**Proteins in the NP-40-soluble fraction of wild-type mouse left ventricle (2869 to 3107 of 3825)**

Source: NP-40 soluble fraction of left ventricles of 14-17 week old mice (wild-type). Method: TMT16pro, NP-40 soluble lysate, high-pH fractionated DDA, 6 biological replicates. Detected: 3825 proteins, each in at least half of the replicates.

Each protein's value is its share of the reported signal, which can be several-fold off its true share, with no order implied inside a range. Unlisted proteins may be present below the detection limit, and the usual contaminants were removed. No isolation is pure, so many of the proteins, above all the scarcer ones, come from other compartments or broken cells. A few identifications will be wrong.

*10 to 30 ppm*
Abca9, ATP-binding cassette sub-family A member 9 [known location: membrane]
Actr3b, Actin-related protein 3B [known location: cytoplasm and cytoskeleton]
Acyp1, Acylphosphatase-1
Adcy6, Adenylate cyclase type 6 [known location: cell membrane and cell projection]
Adnp, Activity-dependent neuroprotector homeobox protein [known location: nucleus and chromosome]
Afg2a, ATPase family gene 2 protein homolog A [known location: cytoplasm and mitochondrion]
Afg3l1, Mitochondrial inner membrane m-AAA protease component AFG3L1 [known location: mitochondrion]
Anapc5, Anaphase-promoting complex subunit 5 [known location: nucleus and cytoplasm]
Ankrd13a, Ankyrin repeat domain-containing protein 13A [known location: cell membrane and late endosome]
Anp32b, Acidic leucine-rich nuclear phosphoprotein 32 family member B [known location: nucleus]
Arap1, Arf-GAP with Rho-GAP domain, ANK repeat and PH domain-containing protein 1 [known location: cytoplasm and Golgi]
Arfip1, Arfaptin-1 [known location: Golgi]
Arhgap17, Rho GTPase-activating protein 17 [known location: membrane and cytoplasm]
Arhgef11, Rho guanine nucleotide exchange factor (GEF) 11
Arl1, ADP-ribosylation factor-like protein 1 [known location: Golgi and membrane]
Arl2, ADP-ribosylation factor-like protein 2 [known location: mitochondrion and cytoplasm]
Armt1, Damage-control phosphatase ARMT1
Bclaf1, Bcl-2-associated transcription factor 1 [known location: cytoplasm and nucleus]
Ca14, Carbonic anhydrase 14 [known location: membrane]
Cavin3, Caveolae-associated protein 3 [known location: cytoplasm and cytosol]
Cc2d1a, Coiled-coil and C2 domain-containing protein 1A [known location: cytoplasm and nucleus]
Ccdc102a, Coiled-coil domain-containing protein 102A
Ccdc43, Coiled-coil domain-containing protein 43
Ccpg1, Cell cycle progression protein 1 [known location: cytoplasmic granule membrane]
Cdc73, Parafibromin [known location: nucleus]
Cdk2, Cyclin-dependent kinase 2 [known location: cytoplasm and cytoskeleton]
Cfdp1, Craniofacial development protein 1 [known location: chromosome and centromere]
Chchd2, Coiled-coil-helix-coiled-coil-helix domain-containing protein 2 [known location: nucleus and mitochondrion]
Cherp, Calcium homeostasis endoplasmic reticulum protein [known location: cytoplasm and perinuclear region]
Chlsn, Cholesin [known location: secreted]
Chpt1, Cholinephosphotransferase 1 [known location: Golgi]
Clic5, Chloride intracellular channel protein 5 [known location: Golgi and cytoplasm]
Clpp, ATP-dependent Clp protease proteolytic subunit, mitochondrial [known location: mitochondrion]
Coa7, Cytochrome c oxidase assembly factor 7 [known location: mitochondrion]
Col1a2, Collagen alpha-2(I) chain [known location: secreted and extracellular space]
Cops7a, COP9 signalosome complex subunit 7a [known location: cytoplasm and nucleus]
Crocc, Rootletin [known location: cytoplasm and cytoskeleton]
Csk, Tyrosine-protein kinase CSK [known location: cytoplasm and cell membrane]
Ctcf, Transcriptional repressor CTCF [known location: nucleus and nucleoplasm]
Cyria, CYFIP-related Rac1 interactor A [known location: membrane]
Cyth3, Cytohesin-3 [known location: cytoplasm and cytosol]
Ddhd2, Triacylglycerol hydrolase DDHD2 [known location: cytoplasm and cytosol]
Dgke, Diacylglycerol kinase epsilon [known location: membrane and cytoplasm]
Dgkz, Diacylglycerol kinase zeta [known location: nucleus and cytoplasm]
Dguok, Deoxyguanosine kinase, mitochondrial [known location: mitochondrion and cytoplasm]
Dhrs7b, Dehydrogenase/reductase SDR family member 7B [known location: endoplasmic reticulum]
Dhx16, RNA helicase
Dmxl2, DmX-like protein 2 [known location: cytoplasmic vesicle and secretory vesicle]
Dnajb1, DnaJ homolog subfamily B member 1 [known location: cytoplasm and nucleus]
Dnajc1, DnaJ homolog subfamily C member 1 [known location: endoplasmic reticulum and nucleus]
Dock7, Dedicator of cytokinesis protein 7 [known location: cell projection and axon]
Dph7, Diphthine methyltransferase
Efemp2, EGF-containing fibulin-like extracellular matrix protein 2 [known location: secreted and extracellular space]
Emc7, Endoplasmic reticulum membrane protein complex subunit 7 [known location: endoplasmic reticulum]
Ephb3, Ephrin type-B receptor 3 [known location: cell membrane and cell projection]
Epn1, Epsin-1 [known location: cytoplasm and cell membrane]
Ercc2, General transcription and DNA repair factor IIH helicase subunit XPD [known location: nucleus and cytoplasm]
Ero1a, ERO1-like protein alpha [known location: endoplasmic reticulum and Golgi]
Exosc8, Exosome complex component RRP43 [known location: cytoplasm and nucleus]
Fbxw8, F-box/WD repeat-containing protein 8 [known location: cytoplasm and perinuclear region]
Fcsk, L-fucose kinase
Fgd5, FYVE, RhoGEF and PH domain-containing protein 5 [known location: cytoplasm and cytoskeleton]
Fhod1, FH1/FH2 domain-containing protein 1 [known location: cytoplasm and cytosol]
Fmnl1, Formin-like protein 1 [known location: cytoplasm and cell membrane]
Foxred1, FAD-dependent oxidoreductase domain-containing protein 1 [known location: mitochondrion]
Fryl, FRY-like transcription coactivator
Fubp3, Far upstream element (FUSE)-binding protein 3
Gclc, Glutamate--cysteine ligase catalytic subunit
Gigyf2, GRB10-interacting GYF protein 2
Git2, ARF GTPase-activating protein GIT2
Gmfb, Glia maturation factor beta
Gnpda1, Glucosamine-6-phosphate deaminase 1 [known location: cytoplasm]
Gpat3, Glycerol-3-phosphate acyltransferase 3 [known location: endoplasmic reticulum]
Gpihbp1, Glycosylphosphatidylinositol-anchored high density lipoprotein-binding protein 1 [known location: apical cell membrane and basolateral cell membrane]
Gsdmd, Gasdermin-D [known location: cytoplasm and cytosol]
Gtpbp4, GTP-binding protein 4 [known location: nucleus and nucleolus]
Gucy1a2, guanylate cyclase
Hmox2, Heme oxygenase 2 [known location: microsome membrane and endoplasmic reticulum]
Hnrnpdl, Heterogeneous nuclear ribonucleoprotein D-like [known location: nucleus and cytoplasm]
Hycc1, Hyccin [known location: cytoplasm and cytosol]
Ighv7-1, Immunoglobulin heavy variable 7-1
Ik, Protein Red [known location: nucleus and nucleoplasm]
Ilf2, Interleukin enhancer-binding factor 2 [known location: nucleus and nucleolus]
Impact, Protein IMPACT [known location: cytoplasm]
Ipo4, Importin-4 [known location: cytoplasm and nucleus]
Kdm2a, Lysine-specific demethylase 2A [known location: nucleus and nucleoplasm]
Kifbp, KIF-binding protein [known location: cytoplasm and cytoskeleton]
Kyat1, Kynurenine--oxoglutarate transaminase 1 [known location: cytoplasm and cytosol]
Llgl1, Lethal(2) giant larvae protein homolog 1 [known location: early endosome membrane and Golgi]
Lsg1, Large subunit GTPase 1 homolog [known location: cytoplasm and endoplasmic reticulum]
Ltn1, E3 ubiquitin-protein ligase listerin [known location: cytoplasm and cytosol]
Luc7l3, Luc7-like protein 3 [known location: nucleus]
Luzp1, Leucine zipper protein 1 [known location: cytoplasm and cytoskeleton]
Lztfl1, Leucine zipper transcription factor-like protein 1 [known location: cytoplasm]
Mapre1, Microtubule-associated protein RP/EB family member 1 [known location: cytoplasm and cytoskeleton]
Mast2, Microtubule-associated serine/threonine-protein kinase 2 [known location: membrane and cytoplasm]
Mblac2, Acyl-coenzyme A thioesterase MBLAC2 [known location: endoplasmic reticulum and cell membrane]
Mboat7, Membrane-bound acylglycerophosphatidylinositol O-acyltransferase MBOAT7 [known location: endoplasmic reticulum]
Mib2, E3 ubiquitin-protein ligase MIB2 [known location: cytoplasm and endosome]
Mink1, Misshapen-like kinase 1 [known location: cytoplasm and postsynaptic density]
Mkln1, Muskelin [known location: cytoplasm and cytosol]
Mmrn1, Multimerin-1 [known location: secreted]
Mrpl16, Large ribosomal subunit protein uL16m [known location: mitochondrion]
Mrpl27, Large ribosomal subunit protein bL27m [known location: mitochondrion]
Mrpl30, Large ribosomal subunit protein uL30m [known location: mitochondrion]
Mrto4, mRNA turnover protein 4 homolog [known location: nucleus and nucleolus]
Mthfd1l, Monofunctional C1-tetrahydrofolate synthase, mitochondrial [known location: mitochondrion]
Mtif3, Translation initiation factor IF-3, mitochondrial [known location: mitochondrion]
Mup3, Major urinary protein 3 [known location: secreted]
Myh15, Myosin, heavy chain 15
Naa20, N-alpha-acetyltransferase 20 [known location: cytoplasm and nucleus]
Naaa, N-acylethanolamine-hydrolyzing acid amidase [known location: lysosome and membrane]
Nans, N-acetylneuraminate-9-phosphate synthase [known location: cytoplasm]
Napepld, N-acyl-phosphatidylethanolamine-hydrolyzing phospholipase D [known location: Golgi and early endosome membrane]
Ncam1, Neural cell adhesion molecule 1 [known location: cell membrane]
Ncdn, Neurochondrin [known location: cytoplasm and cytosol]
Ndufb7, NADH dehydrogenase [ubiquinone] 1 beta subcomplex subunit 7 [known location: mitochondrion]
Nfkb2, Nuclear factor NF-kappa-B p100 subunit [known location: nucleus and cytoplasm]
Nr3c1, Glucocorticoid receptor [known location: cytoplasm and nucleus]
Nrdc, Nardilysin [known location: mitochondrion and cell projection]
Nt5e, 5'-nucleotidase [known location: cell membrane]
Osbpl1a, Oxysterol-binding protein-related protein 1 [known location: late endosome]
Osgep, tRNA N6-adenosine threonylcarbamoyltransferase [known location: cytoplasm and nucleus]
P3h3, Prolyl 3-hydroxylase 3 [known location: endoplasmic reticulum]
Papola, Poly(A) polymerase alpha [known location: nucleus]
Parn, Poly(A)-specific ribonuclease PARN [known location: nucleus and cytoplasm]
Pax3, Paired box protein Pax-3 [known location: nucleus]
Pdcd10, Programmed cell death protein 10 [known location: cytoplasm and Golgi]
Pdcl, Phosducin-like protein [known location: cell projection and cilium]
Pde4d, 3',5'-cyclic-AMP phosphodiesterase 4D [known location: cytoplasm and membrane]
Pde6d, Retinal rod rhodopsin-sensitive cGMP 3',5'-cyclic phosphodiesterase subunit delta [known location: cytoplasm and cytosol]
Pdha2, Pyruvate dehydrogenase E1 component subunit alpha, testis-specific form, mitochondrial [known location: mitochondrion]
Pex11b, Peroxisomal membrane protein 11B [known location: peroxisome]
Pias2, E3 SUMO-protein ligase PIAS2 [known location: nucleus and pml body]
Pik3r4, Phosphoinositide 3-kinase regulatory subunit 4 [known location: late endosome and cytoplasmic vesicle]
Pip5k1c, Phosphatidylinositol 4-phosphate 5-kinase type-1 gamma [known location: cell membrane and endomembrane system]
Plcb3, 1-phosphatidylinositol 4,5-bisphosphate phosphodiesterase beta-3 [known location: cytoplasm and membrane]
Plekhf2, Pleckstrin homology domain-containing family F member 2 [known location: early endosome membrane and endoplasmic reticulum]
Pml, Protein PML [known location: nucleus and nucleoplasm]
Polr2h, DNA-directed RNA polymerases I, II, and III subunit RPABC3 [known location: nucleus and nucleolus]
Ppa1, Inorganic pyrophosphatase [known location: cytoplasm]
Ppp1r37, Protein phosphatase 1 regulatory subunit 37
Prepl, Prolyl endopeptidase-like [known location: cytoplasm and cytosol]
Proc, Vitamin K-dependent protein C [known location: secreted and Golgi]
Psat1, Phosphoserine aminotransferase
Psmd9, 26S proteasome non-ATPase regulatory subunit 9
Psme3, Proteasome activator complex subunit 3 [known location: nucleus and cytoplasm]
Ptdss2, Phosphatidylserine synthase 2 [known location: endoplasmic reticulum and membrane]
Ptgis, Prostacyclin synthase [known location: endoplasmic reticulum]
Ptpn2, Tyrosine-protein phosphatase non-receptor type 2 [known location: endoplasmic reticulum and nucleus]
Q8R3Y5, Uncharacterized protein C19orf47 homolog
Q91WE4, UPF0729 protein C18orf32 homolog [known location: endoplasmic reticulum and lipid droplet]
Qtrt2, Queuine tRNA-ribosyltransferase accessory subunit 2 [known location: cytoplasm and mitochondrion]
Rab4b, Ras-related protein Rab-4B [known location: cell membrane and early endosome membrane]
Rab8b, Ras-related protein Rab-8B [known location: cell membrane and cytoplasmic vesicle]
Rap1gap2, Rap1 GTPase-activating protein 2 [known location: cytoplasm]
Retreg3, Reticulophagy regulator 3 [known location: endoplasmic reticulum]
Rfesd, Rieske domain-containing protein
Ric8a, Chaperone Ric-8A [known location: cytoplasm and cell cortex]
Rigi, Antiviral innate immune response receptor RIG-I [known location: cytoplasm and cell projection]
Riox2, Ribosomal oxygenase 2 [known location: nucleus and nucleolus]
Rnf40, E3 ubiquitin-protein ligase BRE1B [known location: nucleus]
Rragd, Ras-related GTP-binding protein D [known location: cytoplasm and nucleus]
Rrm1, Ribonucleoside-diphosphate reductase large subunit [known location: cytoplasm]
Sbf1, Myotubularin-related protein 5 [known location: cytoplasm and perinuclear region]
Sbf2, Myotubularin-related protein 13 [known location: cytoplasm and perinuclear region]
Sec11a, Signal peptidase complex catalytic subunit SEC11A [known location: endoplasmic reticulum]
Sec24b, Sec24-related gene family, member B (S. cerevisiae)
Sec62, Translocation protein SEC62 [known location: endoplasmic reticulum]
Serhl, Serine hydrolase-like protein [known location: cytoplasm and perinuclear region]
Sgpl1, Sphingosine-1-phosphate lyase 1 [known location: endoplasmic reticulum]
Sh2d4a, SH2 domain-containing protein 4A [known location: cytoplasm]
Slc20a2, Sodium-dependent phosphate transporter 2 [known location: cell membrane and apical cell membrane]
Smarcb1, SWI/SNF-related matrix-associated actin-dependent regulator of chromatin subfamily B member 1 [known location: nucleus]
Snrpd1, Small nuclear ribonucleoprotein Sm D1 [known location: cytoplasm and cytosol]
Snw1, SNW domain-containing protein 1 [known location: nucleus]
Sod3, Extracellular superoxide dismutase [Cu-Zn] [known location: secreted and extracellular space]
Sparcl1, SPARC-like protein 1 [known location: secreted and extracellular space]
Srp9, Signal recognition particle 9 kDa protein [known location: cytoplasm]
Stag1, Cohesin subunit SA-1 [known location: nucleus and chromosome]
Stx5, Syntaxin-5 [known location: endoplasmic reticulum and Golgi]
Sulf2, Extracellular sulfatase Sulf-2 [known location: endoplasmic reticulum and Golgi]
Supt6h, Transcription elongation factor SPT6 [known location: nucleus]
Syngr1, Synaptogyrin-1 [known location: cytoplasmic vesicle and secretory vesicle]
Synpo2, Synaptopodin-2 [known location: nucleus and cytoplasm]
Tbc1d10b, TBC1 domain family member 10B [known location: cytoplasm]
Thbs4, Thrombospondin-4 [known location: endoplasmic reticulum and sarcoplasmic reticulum]
Timm10, Mitochondrial import inner membrane translocase subunit Tim10 [known location: mitochondrion]
Timm29, Mitochondrial import inner membrane translocase subunit Tim29 [known location: mitochondrion]
Tmed2, Transmembrane emp24 domain-containing protein 2 [known location: cytoplasmic vesicle membrane and cytoplasmic vesicle]
Tmem186, Transmembrane protein 186 [known location: mitochondrion]
Tmem65, Transmembrane protein 65 [known location: cell membrane and mitochondrion]
Tnpo2, Transportin-2 [known location: cytoplasm and nucleus]
Tnpo3, Transportin-3 [known location: nucleus and cytoplasm]
Trappc10, Trafficking protein particle complex subunit 10 [known location: Golgi]
Trmt1l, tRNA (guanine(27)-N(2))-dimethyltransferase [known location: nucleus and nucleolus]
Trp53rka, non-specific serine/threonine protein kinase
Tsg101, Tumor susceptibility gene 101 protein [known location: cytoplasm and early endosome membrane]
Ttc39b, Tetratricopeptide repeat protein 39B
Txndc5, Thioredoxin domain-containing protein 5 [known location: endoplasmic reticulum]
Ube2r2, Ubiquitin-conjugating enzyme E2 R2
Ufsp2, Ufm1-specific protease 2 [known location: endoplasmic reticulum and cytoplasm]
Ugdh, UDP-glucose 6-dehydrogenase
Uhrf2, E3 ubiquitin-protein ligase UHRF2 [known location: nucleus and chromosome]
Ulk3, Serine/threonine-protein kinase ULK3 [known location: cytoplasm]
Umps, Uridine 5'-monophosphate synthase
Uqcrh, Cytochrome b-c1 complex subunit 6, mitochondrial [known location: mitochondrion]
Usp25, Ubiquitin carboxyl-terminal hydrolase 25 [known location: cytoplasm and nucleus]
Vps53, Vacuolar protein sorting-associated protein 53 homolog [known location: Golgi and endosome membrane]
Washc4, WASH complex subunit 4 [known location: early endosome]
Wbp11, WW domain-binding protein 11 [known location: nucleus and cytoplasm]
Wdr20, WD repeat-containing protein 20
Xpo1, Exportin-1 [known location: cytoplasm and nucleus]
Ybx1, Y-box-binding protein 1 [known location: cytoplasm and nucleus]
Ythdf1, YTH domain-containing family protein 1 [known location: cytoplasm and p-body]
Zer1, Protein zer-1 homolog
Znf622, Cytoplasmic 60S subunit biogenesis factor ZNF622 [known location: cytoplasm and nucleus]

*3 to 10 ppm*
Ago3, Protein argonaute-3 [known location: cytoplasm and p-body]
Ap4b1, AP-4 complex subunit beta-1 [known location: Golgi]
Atp6v1d, V-type proton ATPase subunit D [known location: membrane and cytoplasmic vesicle]
Casp3, Caspase-3 [known location: cytoplasm]
Cdc16, Cell division cycle protein 16 homolog
Cops4, COP9 signalosome complex subunit 4 [known location: cytoplasm and nucleus]
Dennd10, DENN domain-containing protein 10 [known location: late endosome]
Gdpd1, Lysophospholipase D GDPD1 [known location: cytoplasm and membrane]
Golga1, Golgin subfamily A member 1 [known location: Golgi and cytoplasmic vesicle]
Kpna2, Importin subunit alpha-1 [known location: cytoplasm and nucleus]
Map2k6, Dual specificity mitogen-activated protein kinase kinase 6 [known location: nucleus and cytoplasm]
Mapk8ip3, C-Jun-amino-terminal kinase-interacting protein 3 [known location: cytoplasm and Golgi]
Pgls, 6-phosphogluconolactonase [known location: cytoplasm]
Rbm25, RNA-binding protein 25 [known location: nucleus and cytoplasm]
Rhob, Rho-related GTP-binding protein RhoB [known location: late endosome membrane and cell membrane]
Rmc1, Regulator of MON1-CCZ1 complex [known location: lysosome and late endosome membrane]
Selenoo, Protein adenylyltransferase SelO, mitochondrial [known location: mitochondrion]
Sorbs3, Vinexin [known location: cell junction and focal adhesion]
Sos2, Son of sevenless homolog 2
Stim1, Stromal interaction molecule 1 [known location: cell membrane and endoplasmic reticulum]
Stxbp2, Syntaxin-binding protein 2
Znf22, Zinc finger protein 22 [known location: nucleus]